== Triacylglycerol and diacylglycerol species in mouse perigonadal white adipose tissue ==

Perigonadal white fat was taken from chow-fed control mice, littermates that carry floxed lipase alleles but lack the tamoxifen-inducible adipocyte Cre. Lipids were split by a three-phase extraction, and only the neutral-lipid hexane phase was measured, so the list covers triacylglycerols and diacylglycerols. The study paid particular attention to triacylglycerols carrying short- and medium-chain fatty acids (4 to 12 carbons) alongside the usual long-chain species.

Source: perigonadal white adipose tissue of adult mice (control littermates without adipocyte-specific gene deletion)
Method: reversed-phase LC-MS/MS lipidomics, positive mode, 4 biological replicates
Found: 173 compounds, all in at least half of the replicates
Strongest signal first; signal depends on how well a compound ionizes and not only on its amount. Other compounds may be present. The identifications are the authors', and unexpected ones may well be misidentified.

{"rank": 1, "molecule": "TG 16:0_18:1_18:2"}
{"rank": 2, "molecule": "TG 16:0_18:1_18:1"}
{"rank": 3, "molecule": "TG 16:0_16:0_18:2"}
{"rank": 4, "molecule": "TG 16:0_16:0_18:1"}
{"rank": 5, "molecule": "TG 16:0_20:1_18:2"}
{"rank": 6, "molecule": "TG 18:1_18:1_18:2"}
{"rank": 7, "molecule": "TG 18:0_18:1_18:1"}
{"rank": 8, "molecule": "TG 16:1_18:1_18:2"}
{"rank": 9, "molecule": "TG 16:0_18:0_18:1"}
{"rank": 10, "molecule": "TG 16:0_16:1_18:2"}
{"rank": 11, "molecule": "TG 16:1_18:1_18:1"}
{"rank": 12, "molecule": "TG 16:0_16:1_18:1"}
{"rank": 13, "molecule": "TG 16:0_18:0_18:2"}
{"rank": 14, "molecule": "TG 14:0_16:0_18:0"}
{"rank": 15, "molecule": "TG 16:0_18:2_18:3"}
{"rank": 16, "molecule": "TG 16:1_16:1_18:1"}
{"rank": 17, "molecule": "TG 18:1_18:2_18:3"}
{"rank": 18, "molecule": "TG 16:0_16:0_18:0"}
{"rank": 19, "molecule": "TG 16:0_18:0_20:1"}
{"rank": 20, "molecule": "TG 14:0_16:0_18:2"}
{"rank": 21, "molecule": "TG 16:1_16:1_18:2"}
{"rank": 22, "molecule": "TG 16:0_17:1_18:2"}
{"rank": 23, "molecule": "TG 6:0_16:1_18:1"}
{"rank": 24, "molecule": "TG 6:0_16:0_18:3"}
{"rank": 25, "molecule": "TG 18:0_18:1_20:1"}
{"rank": 26, "molecule": "TG 16:1_18:2_18:3"}
{"rank": 27, "molecule": "TG 17:1_18:1_18:1"}
{"rank": 28, "molecule": "TG 18:1_20:1_18:2"}
{"rank": 29, "molecule": "TG 16:0_18:1_19:1"}
{"rank": 30, "molecule": "TG 18:1_18:2_20:4"}
{"rank": 31, "molecule": "TG 14:0_16:0_16:0"}
{"rank": 32, "molecule": "TG 17:1_18:1_18:2"}
{"rank": 33, "molecule": "TG 16:0_17:0_18:1"}
{"rank": 34, "molecule": "TG 6:0_16:0_18:1"}
{"rank": 35, "molecule": "TG 12:0_16:1_18:1"}
{"rank": 36, "molecule": "TG 14:0_16:0_16:1"}
{"rank": 37, "molecule": "TG 15:0_16:0_18:1"}
{"rank": 38, "molecule": "TG 16:0_18:0_18:0"}
{"rank": 39, "molecule": "TG 4:0_16:0_16:1"}
{"rank": 40, "molecule": "TG 12:0_16:0_18:2"}
{"rank": 41, "molecule": "TG 16:0_18:1_22:6"}
{"rank": 42, "molecule": "TG 6:0_16:0_18:2"}
{"rank": 43, "molecule": "TG 15:0_16:0_18:2"}
{"rank": 44, "molecule": "TG 18:1_19:1_18:2"}
{"rank": 45, "molecule": "TG 16:0_16:0_22:6"}
{"rank": 46, "molecule": "TG 16:1_16:1_18:3"}
{"rank": 47, "molecule": "TG 4:0_18:0_18:1"}
{"rank": 48, "molecule": "TG 17:1_18:2_18:2"}
{"rank": 49, "molecule": "TG 16:1_18:1_22:6"}
{"rank": 50, "molecule": "TG 18:0_18:1_18:2"}
{"rank": 51, "molecule": "TG 16:0_19:0_18:1"}
{"rank": 52, "molecule": "TG 19:0_18:1_18:2"}
{"rank": 53, "molecule": "TG 10:0_16:0_18:1"}
{"rank": 54, "molecule": "TG 18:1_18:2_20:2"}
{"rank": 55, "molecule": "TG 18:1_18:2_22:1"}
{"rank": 56, "molecule": "TG 10:0_16:0_18:2"}
{"rank": 57, "molecule": "TG 18:1_18:2_22:6"}
{"rank": 58, "molecule": "TG 16:1_17:1_18:2"}
{"rank": 59, "molecule": "DG 16:0_18:2"}
{"rank": 60, "molecule": "TG 16:0_19:0_18:2"}
{"rank": 61, "molecule": "TG 6:0_16:0_16:1"}
{"rank": 62, "molecule": "TG 16:0_16:1_22:6"}
{"rank": 63, "molecule": "TG 18:1_20:1_20:1"}
{"rank": 64, "molecule": "DG 16:0_18:1"}
{"rank": 65, "molecule": "TG 16:0_22:0_18:1"}
{"rank": 66, "molecule": "TG 4:0_16:0_18:3"}
{"rank": 67, "molecule": "TG 14:0_16:1_18:3"}
{"rank": 68, "molecule": "TG 8:0_16:1_18:1"}
{"rank": 69, "molecule": "TG 8:0_16:0_18:1"}
{"rank": 70, "molecule": "TG 6:0_16:0_16:0"}
{"rank": 71, "molecule": "TG 15:0_16:0_16:1"}
{"rank": 72, "molecule": "DG 18:1_18:2"}
{"rank": 73, "molecule": "TG 14:1_16:1_18:2"}
{"rank": 74, "molecule": "TG 4:0_18:1_16:2"}
{"rank": 75, "molecule": "TG 10:0_16:1_18:1"}
{"rank": 76, "molecule": "TG 18:1_18:2_24:1"}
{"rank": 77, "molecule": "DG 18:1_18:1"}
{"rank": 78, "molecule": "TG 4:0_16:1_18:2"}
{"rank": 79, "molecule": "TG 18:0_18:1_22:1"}
{"rank": 80, "molecule": "TG 18:1_18:2_22:4"}
{"rank": 81, "molecule": "TG 4:0_16:0_18:0"}
{"rank": 82, "molecule": "TG 16:0_18:1_24:1"}
{"rank": 83, "molecule": "TG 8:0_18:1_18:2"}
{"rank": 84, "molecule": "TG 18:1_18:2_24:0"}
{"rank": 85, "molecule": "TG 16:0_21:0_18:2"}
{"rank": 86, "molecule": "TG 14:0_14:0_16:0"}
{"rank": 87, "molecule": "TG 18:2_18:2_22:6"}
{"rank": 88, "molecule": "TG 16:1_18:2_22:6"}
{"rank": 89, "molecule": "TG 24:0_16:1_18:1"}
{"rank": 90, "molecule": "TG 16:0_16:0_17:0"}
{"rank": 91, "molecule": "TG 16:0_21:0_18:1"}
{"rank": 92, "molecule": "TG 6:0_16:1_18:2"}
{"rank": 93, "molecule": "TG 4:0_14:0_16:0"}
{"rank": 94, "molecule": "TG 16:0_18:1_24:0"}
{"rank": 95, "molecule": "TG 16:0_17:0_18:0"}
{"rank": 96, "molecule": "TG 16:0_15:1_16:1"}
{"rank": 97, "molecule": "TG 16:0_26:0_18:2"}
{"rank": 98, "molecule": "TG 18:0_18:1_22:6"}
{"rank": 99, "molecule": "TG 16:0_18:0_20:0"}
{"rank": 100, "molecule": "TG 5:0_16:0_18:2"}
{"rank": 101, "molecule": "TG 14:0_16:0_22:6"}
{"rank": 102, "molecule": "TG 4:0_18:2_18:3"}
{"rank": 103, "molecule": "TG 18:1_18:2_23:0"}
{"rank": 104, "molecule": "TG 17:1_18:2_18:3"}
{"rank": 105, "molecule": "DG 16:0_16:1"}
{"rank": 106, "molecule": "TG 10:0_18:2_18:2"}
{"rank": 107, "molecule": "TG 8:0_16:0_18:0"}
{"rank": 108, "molecule": "TG 18:2_18:3_20:4"}
{"rank": 109, "molecule": "TG 16:0_16:0_16:1"}
{"rank": 110, "molecule": "DG 16:1_18:2"}
{"rank": 111, "molecule": "TG 16:0_18:3_22:6"}
{"rank": 112, "molecule": "DG 18:2_18:2"}
{"rank": 113, "molecule": "TG 6:0_16:0_18:0"}
{"rank": 114, "molecule": "TG 6:0_17:1_18:1"}
{"rank": 115, "molecule": "TG 6:0_14:0_16:0"}
{"rank": 116, "molecule": "TG 5:0_18:1_18:2"}
{"rank": 117, "molecule": "TG 10:0_14:0_16:0"}
{"rank": 118, "molecule": "TG 15:0_18:1_18:1"}
{"rank": 119, "molecule": "TG 16:0_12:1_18:3"}
{"rank": 120, "molecule": "TG 4:0_14:0_16:1"}
{"rank": 121, "molecule": "TG 14:0_15:0_16:1"}
{"rank": 122, "molecule": "TG 18:1_23:1_18:2"}
{"rank": 123, "molecule": "TG 16:0_16:1_16:3"}
{"rank": 124, "molecule": "TG 16:1_18:2_16:3"}
{"rank": 125, "molecule": "TG 4:0_16:0_22:6"}
{"rank": 126, "molecule": "TG 5:0_16:0_16:1"}
{"rank": 127, "molecule": "TG 14:1_18:2_18:3"}
{"rank": 128, "molecule": "TG 12:0_18:2_18:3"}
{"rank": 129, "molecule": "TG 23:0_18:2_18:2"}
{"rank": 130, "molecule": "TG 26:0_18:1_18:2"}
{"rank": 131, "molecule": "TG 16:0_18:1_26:0"}
{"rank": 132, "molecule": "TG 16:0_18:0_19:0"}
{"rank": 133, "molecule": "TG 4:0_15:0_18:2"}
{"rank": 134, "molecule": "TG 14:1_16:1_18:3"}
{"rank": 135, "molecule": "TG 18:1_26:1_18:2"}
{"rank": 136, "molecule": "TG 4:0_17:1_18:2"}
{"rank": 137, "molecule": "TG 16:0_18:0_22:0"}
{"rank": 138, "molecule": "TG 6:0_17:0_18:1"}
{"rank": 139, "molecule": "TG 5:0_16:0_16:0"}
{"rank": 140, "molecule": "TG 25:0_18:1_18:2"}
{"rank": 141, "molecule": "TG 5:0_18:0_18:2"}
{"rank": 142, "molecule": "TG 18:1_25:1_18:2"}
{"rank": 143, "molecule": "TG 5:0_18:1_18:3"}
{"rank": 144, "molecule": "TG 4:0_18:1_20:4"}
{"rank": 145, "molecule": "TG 10:0_18:2_18:3"}
{"rank": 146, "molecule": "TG 6:0_18:2_18:3"}
{"rank": 147, "molecule": "DG 14:0_18:2"}
{"rank": 148, "molecule": "TG 16:0_24:0_18:3"}
{"rank": 149, "molecule": "DG 16:0_18:0"}
{"rank": 150, "molecule": "DG 16:0_18:3"}
{"rank": 151, "molecule": "TG 25:0_18:1_18:1"}
{"rank": 152, "molecule": "TG 4:0_14:1_16:1"}
{"rank": 153, "molecule": "DG 18:0_20:4"}
{"rank": 154, "molecule": "DG 16:1_16:1"}
{"rank": 155, "molecule": "TG 26:0_18:2_18:2"}
{"rank": 156, "molecule": "DG 20:1_18:2"}
{"rank": 157, "molecule": "TG 16:0_18:0_21:0"}
{"rank": 158, "molecule": "TG 4:0_14:0_18:3"}
{"rank": 159, "molecule": "TG 4:0_18:2_20:4"}
{"rank": 160, "molecule": "TG 14:0_15:0_16:0"}
{"rank": 161, "molecule": "TG 25:0_18:2_18:2"}
{"rank": 162, "molecule": "DG 18:2_18:3"}
{"rank": 163, "molecule": "TG 24:0_18:2_18:3"}
{"rank": 164, "molecule": "TG 16:0_18:0_24:0"}
{"rank": 165, "molecule": "DG 18:1_20:1"}
{"rank": 166, "molecule": "DG 16:0_14:1"}
{"rank": 167, "molecule": "DG 16:0_22:6"}
{"rank": 168, "molecule": "DG 16:1_18:3"}
{"rank": 169, "molecule": "DG 17:1_18:1"}
{"rank": 170, "molecule": "DG 15:0_18:1"}
{"rank": 171, "molecule": "DG 18:1_20:3"}
{"rank": 172, "molecule": "DG 17:1_18:2"}
{"rank": 173, "molecule": "DG 16:0_19:0"}

The highest-ranked species are triacylglycerols built from palmitate, oleate and linoleate, such as TG 16:0_18:1_18:2 and TG 16:0_18:1_18:1, as expected for mouse white fat. Triacylglycerols with one short chain, such as TG 6:0_16:1_18:1 and TG 4:0_16:0_16:1, are detected at lower intensity. Electrospray response differs between species, so intensity ranks are only a rough guide to relative amounts.